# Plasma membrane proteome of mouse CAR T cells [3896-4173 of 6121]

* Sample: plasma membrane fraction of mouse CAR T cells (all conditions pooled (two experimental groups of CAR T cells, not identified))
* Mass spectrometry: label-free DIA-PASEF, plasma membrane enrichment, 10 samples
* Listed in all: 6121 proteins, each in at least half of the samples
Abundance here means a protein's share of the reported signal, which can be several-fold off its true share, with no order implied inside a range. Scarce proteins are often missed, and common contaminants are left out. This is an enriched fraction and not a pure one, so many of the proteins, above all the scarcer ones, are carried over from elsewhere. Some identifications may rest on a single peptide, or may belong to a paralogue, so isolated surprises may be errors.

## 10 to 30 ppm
gene_name,accession,description,known_location
Aasdhppt,Q9CQF6,L-aminoadipate-semialdehyde dehydrogenase-phosphopantetheinyl transferase,cytoplasm and cytosol
Abhd6,Q8R2Y0,Monoacylglycerol lipase ABHD6,late endosome membrane and lysosome
Acad10,Q8K370,Acyl-CoA dehydrogenase family member 10,
Acot11,Q8VHQ9,Acyl-coenzyme A thioesterase 11,mitochondrion and cytoplasm
Actr10,Q9QZB7,Actin-related protein 10,cytoplasm and cytoskeleton
Acvr1,P37172,Activin receptor type-1,membrane
Acvr1b,Q61271,Activin receptor type-1B,cell membrane
Adprs,Q8CG72,ADP-ribosylhydrolase ARH3,nucleus and cytoplasm
Afg2a,Q3UMC0,ATPase family gene 2 protein homolog A,cytoplasm and mitochondrion
Agpat2,Q8K3K7,1-acyl-sn-glycerol-3-phosphate acyltransferase beta,endoplasmic reticulum
Agpat5,Q9D1E8,1-acyl-sn-glycerol-3-phosphate acyltransferase epsilon,endoplasmic reticulum and nucleus
Akr1c13,Q8VC28,Aldo-keto reductase family 1 member C13,
Aldh7a1,Q9DBF1,Alpha-aminoadipic semialdehyde dehydrogenase,cytoplasm and cytosol
Alg1,Q921Q3,Chitobiosyldiphosphodolichol beta-mannosyltransferase,endoplasmic reticulum
Ankib1,Q6ZPS6,Ankyrin repeat and IBR domain-containing protein 1,
Ankrd28,Q505D1,Serine/threonine-protein phosphatase 6 regulatory ankyrin repeat subunit A,nucleus and nucleoplasm
Arfgap2,Q99K28,ADP-ribosylation factor GTPase-activating protein 2,cytoplasm and Golgi
Arhgap18,Q8K0Q5,Rho GTPase-activating protein 18,cytoplasm
Arih2,Q9Z1K6,E3 ubiquitin-protein ligase ARIH2,nucleus and cytoplasm
Asf1b,Q9DAP7,Histone chaperone ASF1B,nucleus and cytoplasm
Atg9a,Q68FE2,Autophagy-related protein 9A,preautophagosomal structure membrane and cytoplasmic vesicle
Atp11a,P98197,Phospholipid-transporting ATPase IH,cell membrane and early endosome
Atp6v0a1,Q9Z1G4,V-type proton ATPase 116 kDa subunit a 1,cytoplasmic vesicle and clathrin-coated vesicle membrane
Babam2,Q8K3W0,BRISC and BRCA1-A complex member 2,cytoplasm and nucleus
Baz1b,Q9Z277,Tyrosine-protein kinase BAZ1B,nucleus
Borcs6,Q9D6W8,BLOC-1-related complex subunit 6,lysosome
C2cd2l,Q80X80,Phospholipid transfer protein C2CD2L,endoplasmic reticulum and cell membrane
Capn7,Q9R1S8,Calpain-7,nucleus
Carhsp1,Q9CR86,Calcium-regulated heat stable protein 1,cytoplasm and p-body
Casp6,O08738,Caspase-6,cytoplasm and nucleus
Cc2d1b,Q8BRN9,Coiled-coil and C2 domain-containing protein 1B,nucleus
Ccar1,Q8CH18,Cell division cycle and apoptosis regulator protein 1,cytoplasm and perinuclear region
Ccdc6,D3YZP9,Coiled-coil domain-containing protein 6,cytoplasm and cytoskeleton
Cd200,O54901,OX-2 membrane glycoprotein,cell membrane
Cdc40,Q9DC48,Pre-mRNA-processing factor 17,nucleus
Cdh2,P15116,Cadherin-2,cell membrane and sarcolemma
Cdkal1,Q91WE6,Threonylcarbamoyladenosine tRNA methylthiotransferase,endoplasmic reticulum
Cebpzos,Q8BTE5,Protein CEBPZOS,mitochondrion
Cep55,Q8BT07,Centrosomal protein of 55 kDa,cytoplasm and cytoskeleton
Cep63,Q3UPP8,Centrosomal protein of 63 kDa,cytoplasm and cytoskeleton
Cep76,Q0VEJ0,Centrosomal protein of 76 kDa,cytoplasm and cytoskeleton
Cggbp1,Q8BHG9,CGG triplet repeat-binding protein 1,nucleus
Chd1l,Q9CXF7,Chromodomain-helicase-DNA-binding protein 1-like,nucleus and chromosome
Chd8,Q09XV5,Chromodomain-helicase-DNA-binding protein 8,nucleus
Chmp2a,Q9DB34,Charged multivesicular body protein 2a,late endosome membrane and cytoplasm
Cib1,Q9Z0F4,Calcium and integrin-binding protein 1,membrane and cell membrane
Ckm,P07310,Creatine kinase M-type,cytoplasm
Clasp1,Q80TV8,CLIP-associating protein 1,cytoplasm and cytoskeleton
Cln3,Q61124,Battenin,lysosome and late endosome
Cmas,Q99KK2,N-acylneuraminate cytidylyltransferase,nucleus
Cmc2,Q8K199,COX assembly mitochondrial protein 2 homolog,mitochondrion
Cnmd,Q9Z1F6,Leukocyte cell-derived chemotaxin 1,secreted and extracellular space
Cnot2,Q8C5L3,CCR4-NOT transcription complex subunit 2,cytoplasm and nucleus
Cope,O89079,Coatomer subunit epsilon,cytoplasm and Golgi
Coq8b,Q566J8,"Atypical kinase COQ8B, mitochondrial",mitochondrion and cytoplasm
Crebbp,P45481,Histone lysine acetyltransferase CREBBP,cytoplasm and nucleus
Ctnnb1,Q02248,Catenin beta-1,cytoplasm and nucleus
Ctss,O70370,Cathepsin S,lysosome and secreted
Cyp4f14,Q9EP75,Leukotriene-B4 omega-hydroxylase 3,endoplasmic reticulum and microsome membrane
Cysltr2,Q920A1,Cysteinyl leukotriene receptor 2,cell membrane
Ddx18,Q8K363,ATP-dependent RNA helicase DDX18,nucleus and nucleolus
Dennd1c,Q8CFK6,DENN domain-containing protein 1C,cytoplasm and cytosol
Denr,Q9CQJ6,Density-regulated protein,cytoplasm
Dmd,P11531,Dystrophin,cell membrane and sarcolemma
Dnaja4,Q9JMC3,DnaJ homolog subfamily A member 4,membrane
Dnajb12,Q9QYI4,DnaJ homolog subfamily B member 12,endoplasmic reticulum and nucleus
Drap1,Q9D6N5,Dr1-associated corepressor,nucleus
Dus3l,Q91XI1,tRNA-dihydrouridine(47) synthase [NAD(P)(+)]-like,
Dync1li2,Q6PDL0,Cytoplasmic dynein 1 light intermediate chain 2,cytoplasm and cytoskeleton
Ecd,Q9CS74,Protein ecdysoneless homolog,cytoplasm and nucleus
Ecm1,Q61508,Extracellular matrix protein 1,secreted and extracellular space
Ect2,Q07139,Protein ECT2,nucleus and cytoplasm
Edem2,Q8BJT9,ER degradation-enhancing alpha-mannosidase-like protein 2,endoplasmic reticulum
Efemp1,Q8BPB5,EGF-containing fibulin-like extracellular matrix protein 1,secreted and extracellular space
Emc4,Q9CZX9,ER membrane protein complex subunit 4,endoplasmic reticulum
Eno3,P21550,Beta-enolase,cytoplasm
Epsti1,Q8VDI1,Epithelial-stromal interaction protein 1,
Ergic2,Q9CR89,Endoplasmic reticulum-Golgi intermediate compartment protein 2,endoplasmic reticulum and Golgi
Exosc8,Q9D753,Exosome complex component RRP43,cytoplasm and nucleus
F8a1,Q00558,40-kDa huntingtin-associated protein,cytoplasm and nucleus
Fam168a,Q8BGZ2,Protein FAM168A,
Fam98a,Q3TJZ6,Protein FAM98A,
Fancd2,Q80V62,Fanconi anemia group D2 protein homolog,nucleus
Fbxo22,Q78JE5,F-box only protein 22,cytoplasm and myofibril
Fmc1,Q9CR13,Protein FMC1 homolog,mitochondrion
Fscn1,Q61553,Fascin,cytoplasm and cytosol
Gcc2,Q8CHG3,GRIP and coiled-coil domain-containing protein 2,cytoplasm and Golgi
Get1,Q8K0D7,Guided entry of tail-anchored proteins factor 1,endoplasmic reticulum
Gmppa,Q922H4,Mannose-1-phosphate guanylyltransferase regulatory subunit alpha,cytoplasm
Gnl2,Q99LH1,Nucleolar GTP-binding protein 2,nucleus and nucleolus
Gnl3,Q8CI11,Guanine nucleotide-binding protein-like 3,nucleus and nucleolus
Gpn3,Q9D3W4,GPN-loop GTPase 3,
Gpr183,Q3U6B2,G-protein coupled receptor 183,cell membrane
Gramd4,Q8CB44,GRAM domain-containing protein 4,mitochondrion and endoplasmic reticulum
Gtf2f1,Q3THK3,General transcription factor IIF subunit 1,nucleus
Gtpbp3,Q923K4,"5-taurinomethyluridine-[tRNA] synthase subunit GTPB3, mitochondrial",mitochondrion
Gyg1,Q9R062,Glycogenin-1,cytoplasm and nucleus
H2-DMa,P28078,"Class II histocompatibility antigen, M alpha chain",late endosome membrane and lysosome
Hacl1,Q9QXE0,2-hydroxyacyl-CoA lyase 1,peroxisome
Haus4,Q8BFT2,HAUS augmin-like complex subunit 4,cytoplasm and cytoskeleton
Haus5,Q9D786,HAUS augmin-like complex subunit 5,cytoplasm and cytoskeleton
Hbs1l,Q69ZS7,HBS1-like protein,cytoplasm
Hint2,Q9D0S9,Adenosine 5'-monophosphoramidase HINT2,mitochondrion
Hsd17b11,Q9EQ06,Estradiol 17-beta-dehydrogenase 11,endoplasmic reticulum and lipid droplet
Hvcn1,Q3U2S8,Voltage-gated hydrogen channel 1,cell membrane and apical cell membrane
Iah1,Q9DB29,Isoamyl acetate-hydrolyzing esterase 1 homolog,
Igf1r,Q60751,Insulin-like growth factor 1 receptor,cell membrane
Impdh1,P50096,Inosine-5'-monophosphate dehydrogenase 1,cytoplasm and nucleus
Junb,P09450,Transcription factor JunB,nucleus
Kcna3,P16390,Potassium voltage-gated channel subfamily A member 3,cell membrane
Kdelr1,Q99JH8,ER lumen protein-retaining receptor 1,Golgi and cytoplasmic vesicle
Khnyn,Q80U38,Protein KHNYN,
Kif4,P33174,Chromosome-associated kinesin KIF4,nucleus and chromosome
Klhl9,Q6ZPT1,Kelch-like protein 9,
Lemd2,Q6DVA0,LEM domain-containing protein 2,nucleus and cytoplasm
Lemd3,Q9WU40,Inner nuclear membrane protein Man1,nucleus
Lfng,O09010,"Beta-1,3-N-acetylglucosaminyltransferase lunatic fringe",Golgi
Lmbrd2,Q8C561,G-protein coupled receptor-associated protein LMBRD2,cell membrane
Lmf1,Q3U3R4,Lipase maturation factor 1,endoplasmic reticulum
Lpar6,Q8BMC0,Lysophosphatidic acid receptor 6,cell membrane
Lrig2,Q52KR2,Leucine-rich repeats and immunoglobulin-like domains protein 2,cell membrane and cytoplasm
Lsm3,P62311,U6 snRNA-associated Sm-like protein LSm3,nucleus
Lyrm1,Q9CQB7,LYR motif-containing protein 1,
Madd,Q80U28,MAP kinase-activating death domain protein,cell membrane and cytoplasm
Malsu1,Q9CWV0,Mitochondrial assembly of ribosomal large subunit protein 1,mitochondrion
Manba,Q8K2I4,Beta-mannosidase,lysosome
Map3k2,Q61083,Mitogen-activated protein kinase kinase kinase 2,cytoplasm and nucleus
Map3k4,O08648,Mitogen-activated protein kinase kinase kinase 4,cytoplasm and perinuclear region
Mcam,Q8R2Y2,Cell surface glycoprotein MUC18,membrane
Meak7,Q8K0P3,MTOR-associated protein MEAK7,membrane and cytoplasm
Micu2,Q8CD10,"Calcium uptake protein 2, mitochondrial",mitochondrion
Mre11,Q61216,Double-strand break repair protein MRE11,nucleus and chromosome
Mrpl11,Q9CQF0,Large ribosomal subunit protein uL11m,mitochondrion
Mrpl27,Q99N92,Large ribosomal subunit protein bL27m,mitochondrion
Mrpl49,Q9CQ40,Large ribosomal subunit protein mL49,mitochondrion
Mrpl9,Q99N94,Large ribosomal subunit protein bL9m,mitochondrion
Mrps18a,Q99N85,Large ribosomal subunit protein mL66,mitochondrion
Msrb2,Q78J03,"Methionine-R-sulfoxide reductase B2, mitochondrial",mitochondrion
Mto1,Q923Z3,"5-taurinomethyluridine-[tRNA] synthase subunit MTO1, mitochondrial",mitochondrion
Mttp,O08601,Microsomal triglyceride transfer protein large subunit,endoplasmic reticulum and Golgi
Myo18a,Q9JMH9,Unconventional myosin-XVIIIa,Golgi and cytoplasm
Naa35,Q6PHQ8,"N-alpha-acetyltransferase 35, NatC auxiliary subunit",cytoplasm
Nat10,Q8K224,RNA cytidine acetyltransferase,nucleus and nucleolus
Ncapg2,Q6DFV1,Condensin-2 complex subunit G2,nucleus
Ndufs4,Q9CXZ1,"NADH dehydrogenase [ubiquinone] iron-sulfur protein 4, mitochondrial",mitochondrion
Nol10,Q5RJG1,Nucleolar protein 10,nucleus and nucleolus
Nop2,Q922K7,28S rRNA (cytosine-C(5))-methyltransferase,nucleus and nucleolus
Nrbp1,Q99J45,Nuclear receptor-binding protein,cytoplasm and cell cortex
Nrm,Q8VC65,Nurim,nucleus
Nubp1,Q9R060,Cytosolic Fe-S cluster assembly factor NUBP1,cytoplasm and nucleus
Nudt21,Q9CQF3,Cleavage and polyadenylation specificity factor subunit 5,nucleus and cytoplasm
Orai1,Q8BWG9,Calcium release-activated calcium channel protein 1,cell membrane and basolateral cell membrane
Orai2,Q8BH10,Protein orai-2,cell membrane
Orc6,Q9WUJ8,Origin recognition complex subunit 6,nucleus
Ormdl2,Q9CQZ0,ORM1-like protein 2,endoplasmic reticulum
Osbpl11,Q8CI95,Oxysterol-binding protein-related protein 11,late endosome membrane and Golgi
Parg,O88622,Poly(ADP-ribose) glycohydrolase,nucleus
Pars2,Q8CFI5,"Probable proline--tRNA ligase, mitochondrial",mitochondrion
Pdia5,Q921X9,Protein disulfide-isomerase A5,endoplasmic reticulum
Pdss2,Q33DR3,All trans-polyprenyl-diphosphate synthase PDSS2,mitochondrion
Pfdn6,Q03958,Prefoldin subunit 6,
Pglyrp2,Q8VCS0,N-acetylmuramoyl-L-alanine amidase,secreted and membrane
Pgm1,Q9D0F9,Phosphoglucomutase-1,cytoplasm
Phf5a,P83870,PHD finger-like domain-containing protein 5A,nucleus
Phkb,Q7TSH2,Phosphorylase b kinase regulatory subunit beta,cell membrane
Pi4k2b,Q8CBQ5,Phosphatidylinositol 4-kinase type 2-beta,cytoplasm and cytosol
Pimreg,Q8BFY7,Protein PIMREG,nucleus and nucleolus
Plbd1,Q8VCI0,Phospholipase B-like 1,lysosome
Poglut3,G5E897,Protein O-glucosyltransferase 3,endoplasmic reticulum
Ppp3r1,Q63810,Calcineurin subunit B type 1,cytoplasm and cytosol
Ppp4r3a,Q6P2K6,Serine/threonine-protein phosphatase 4 regulatory subunit 3A,cytoplasm and cytoskeleton
Prim2,P33610,DNA primase large subunit,
Prkar2a,P12367,cAMP-dependent protein kinase type II-alpha regulatory subunit,cytoplasm and cell membrane
Prkcb,P68404,Protein kinase C beta type,cytoplasm and nucleus
Prpf18,Q8BM39,Pre-mRNA-splicing factor 18,nucleus
Psmb7,P70195,Proteasome subunit beta type-7,cytoplasm and nucleus
Psme3ip1,Q91WE2,PSME3-interacting protein,nucleus
Pum2,Q80U58,Pumilio homolog 2,cytoplasm and cytoplasmic granule
Pum3,Q8BKS9,Pumilio homolog 3,nucleus and nucleolus
Pwp1,Q99LL5,Periodic tryptophan protein 1 homolog,nucleus and nucleolus
Q9CRC3,Q9CRC3,UPF0235 protein C15orf40 homolog,
Rab11a,P62492,Ras-related protein Rab-11A,cell membrane and endosome membrane
Rabggtb,P53612,Geranylgeranyl transferase type-2 subunit beta,
Rabl3,Q9D4V7,Rab-like protein 3,
Rad23a,P54726,UV excision repair protein RAD23 homolog A,nucleus
Ralbp1,Q62172,RalA-binding protein 1,cell membrane and cytoplasm
Ranbp10,Q6VN19,Ran-binding protein 10,cytoplasm and nucleus
Rbbp4,Q60972,Histone-binding protein RBBP4,nucleus and chromosome
Rbck1,Q9WUB0,RanBP-type and C3HC4-type zinc finger-containing protein 1,
Rbm27,Q5SFM8,RNA-binding protein 27,cytoplasm and nucleus
Rbx1,P62878,E3 ubiquitin-protein ligase RBX1,cytoplasm and nucleus
Rcbtb2,Q99LJ7,RCC1 and BTB domain-containing protein 2,cytoplasmic vesicle and secretory vesicle
Rheb,Q921J2,GTP-binding protein Rheb,endomembrane system and lysosome
Rif1,Q6PR54,Telomere-associated protein RIF1,nucleus and chromosome
Rmdn1,Q9DCV4,Regulator of microtubule dynamics protein 1,cytoplasm and cytoskeleton
Rnf121,Q8R1Z9,E3 ubiquitin ligase Rnf121,endoplasmic reticulum
Rnf5,O35445,E3 ubiquitin-protein ligase RNF5,cell membrane and mitochondrion
Rpl37a,P61514,Large ribosomal subunit protein eL43,cytoplasm
Rpp38,Q80UU2,Ribonuclease P protein subunit p38,nucleus and nucleolus
Rrp12,Q6P5B0,RRP12-like protein,nucleus and nucleolus
Rtf1,A2AQ19,RNA polymerase-associated protein RTF1 homolog,nucleus and nucleoplasm
S1pr4,Q9Z0L1,Sphingosine 1-phosphate receptor 4,cell membrane
Scyl3,Q9DBQ7,Protein-associating with the carboxyl-terminal domain of ezrin,cytoplasm and Golgi
Sdad1,Q80UZ2,Protein SDA1 homolog,nucleus and nucleolus
Sdhaf4,Q8BTE0,"Succinate dehydrogenase assembly factor 4, mitochondrial",mitochondrion
Sec13,Q9D1M0,Protein SEC13 homolog,cytoplasmic vesicle and copii-coated vesicle membrane
Secisbp2l,Q6A098,Selenocysteine insertion sequence-binding protein 2-like,
Sema4c,Q64151,Semaphorin-4C,postsynaptic density membrane and cytoplasmic vesicle
Septin2,P42208,Septin-2,cytoplasm and cytoskeleton
Setd3,Q91WC0,Actin-histidine N-methyltransferase,cytoplasm and nucleus
Sh3bgrl,Q9JJU8,Adapter Sh3bgrl,cytoplasm and cytosol
Sirt4,Q8R216,"NAD-dependent protein lipoamidase sirtuin-4, mitochondrial",mitochondrion
Sirt5,Q8K2C6,"NAD-dependent protein deacylase sirtuin-5, mitochondrial",mitochondrion and cytoplasm
Slc20a2,Q80UP8,Sodium-dependent phosphate transporter 2,cell membrane and apical cell membrane
Slc30a5,Q8R4H9,Proton-coupled zinc antiporter SLC30A5,Golgi and cytoplasmic vesicle
Slc35b3,Q922Q5,Adenosine 3'-phospho 5'-phosphosulfate transporter 2,Golgi
Slc35c2,Q8VCX2,Solute carrier family 35 member C2,Golgi and endoplasmic reticulum
Slc35d1,A2AKQ0,Nucleotide sugar transporter SLC35D1,endoplasmic reticulum
Slc35e1,Q8CD26,Solute carrier family 35 member E1,membrane
Slc38a10,Q5I012,Solute carrier family 38 member 10,membrane
Slc9a8,Q8R4D1,Sodium/hydrogen exchanger 8,Golgi and endosome
Smad3,Q8BUN5,Mothers against decapentaplegic homolog 3,cytoplasm and nucleus
Smap,Q9R0P4,Small acidic protein,
Smarcd2,Q99JR8,SWI/SNF-related matrix-associated actin-dependent regulator of chromatin subfamily D member 2,nucleus
Smyd2,Q8R5A0,N-lysine methyltransferase SMYD2,cytoplasm and cytosol
Snapin,Q9Z266,SNARE-associated protein Snapin,membrane and cytoplasm
Snrnp27,Q8K194,U4/U6.U5 small nuclear ribonucleoprotein 27 kDa protein,nucleus
Snrpb2,Q9CQI7,U2 small nuclear ribonucleoprotein B'',nucleus
Sod1,P08228,Superoxide dismutase [Cu-Zn],cytoplasm and nucleus
Sphk2,Q9JIA7,Sphingosine kinase 2,lysosome and cytoplasm
Srp14,P16254,Signal recognition particle 14 kDa protein,cytoplasm
Stard4,Q99JV5,StAR-related lipid transfer protein 4,
Stat5b,P42232,Signal transducer and activator of transcription 5B,cytoplasm and nucleus
Stim2,P83093,Stromal interaction molecule 2,endoplasmic reticulum
Stimate,Q3UF25,Store-operated calcium entry regulator STIMATE,endoplasmic reticulum
Strap,Q9Z1Z2,Serine-threonine kinase receptor-associated protein,cytoplasm and nucleus
Stx18,Q8VDS8,Syntaxin-18,endoplasmic reticulum and Golgi
Sugp1,Q8CH02,SURP and G-patch domain-containing protein 1,nucleus
Sun1,Q9D666,SUN domain-containing protein 1,nucleus and cytoplasmic vesicle
Swi5,Q8K3D3,DNA repair protein SWI5 homolog,nucleus
Syap1,Q9D5V6,Synapse-associated protein 1,cytoplasm and perinuclear region
Taf10,Q8K0H5,Transcription initiation factor TFIID subunit 10,nucleus
Tbc1d13,Q8R3D1,TBC1 domain family member 13,membrane and cytoplasm
Tbca,P48428,Tubulin-specific chaperone A,cytoplasm and cytoskeleton
Tecpr1,Q80VP0,Tectonin beta-propeller repeat-containing protein 1,cytoplasmic vesicle and autophagosome membrane
Tent4b,Q68ED3,Terminal nucleotidyltransferase 4B,nucleus and nucleolus
Thoc2,B1AZI6,THO complex subunit 2,nucleus and cytoplasm
Thoc3,Q8VE80,THO complex subunit 3,nucleus
Tm2d2,Q8R0I4,TM2 domain-containing protein 2,membrane
Tmem120a,Q8C1E7,Transmembrane protein 120A,cell membrane and nucleus
Tpbgl,Q8C013,Trophoblast glycoprotein-like,membrane
Tspan9,Q8BJU2,Tetraspanin-9,membrane
Ttk,P35761,Dual specificity protein kinase TTK,
Uba3,Q8C878,NEDD8-activating enzyme E1 catalytic subunit,
Ube2j2,Q6P073,Ubiquitin-conjugating enzyme E2 J2,endoplasmic reticulum
Ubr3,Q5U430,E3 ubiquitin-protein ligase UBR3,membrane
Ubxn7,Q6P5G6,UBX domain-containing protein 7,nucleus
Uck1,P52623,Uridine-cytidine kinase 1,
Unc119b,Q8C4B4,Protein unc-119 homolog B,cell projection and cilium
Usp16,Q99LG0,Ubiquitin carboxyl-terminal hydrolase 16,nucleus and cytoplasm
Utp25,Q8BTT6,U3 small nucleolar RNA-associated protein 25 homolog,nucleus and nucleolus
Vamp4,O70480,Vesicle-associated membrane protein 4,Golgi
Vps11,Q91W86,Vacuolar protein sorting-associated protein 11 homolog,late endosome membrane and lysosome
Vrk2,Q8BN21,Serine/threonine-protein kinase VRK2,cytoplasm and endoplasmic reticulum
Vsig10l,D3YZF7,V-set and immunoglobulin domain-containing protein 10-like,membrane
Washc1,Q8VDD8,WASH complex subunit 1,early endosome membrane and recycling endosome membrane
Washc4,Q3UMB9,WASH complex subunit 4,early endosome
Wdr3,Q8BHB4,WD repeat-containing protein 3,nucleus and nucleolus
Wdr44,Q6NVE8,WD repeat-containing protein 44,cytoplasm and cytosol
Wls,Q6DID7,Protein wntless homolog,Golgi and cytoplasmic vesicle membrane
Wwp2,Q9DBH0,NEDD4-like E3 ubiquitin-protein ligase WWP2,nucleus
Xab2,Q9DCD2,Pre-mRNA-splicing factor SYF1,nucleus
Xpr1,Q9Z0U0,Solute carrier family 53 member 1,cell membrane
Xrcc6,P23475,X-ray repair cross-complementing protein 6,nucleus and chromosome
Yipf1,Q91VU1,Protein YIPF1,Golgi and late endosome membrane
Ythdc1,E9Q5K9,YTH domain-containing protein 1,nucleus
Zc3h14,Q8BJ05,Zinc finger CCCH domain-containing protein 14,nucleus
Zc3h15,Q3TIV5,Zinc finger CCCH domain-containing protein 15,cytoplasm and nucleus